# GAP43 (Neuromodulin) in Bos taurus

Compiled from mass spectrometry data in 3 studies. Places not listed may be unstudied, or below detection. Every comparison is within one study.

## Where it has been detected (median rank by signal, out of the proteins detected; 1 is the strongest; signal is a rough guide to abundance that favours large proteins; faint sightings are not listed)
cerebral cortex | no. 88 of 1200 (1 study)
arcuate nucleus | no. 280 of 4300 (1 study)

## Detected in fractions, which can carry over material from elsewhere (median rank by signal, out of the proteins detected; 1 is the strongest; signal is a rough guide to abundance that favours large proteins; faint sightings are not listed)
rod outer segments, membranes | no. 720 of 2900 (1 study)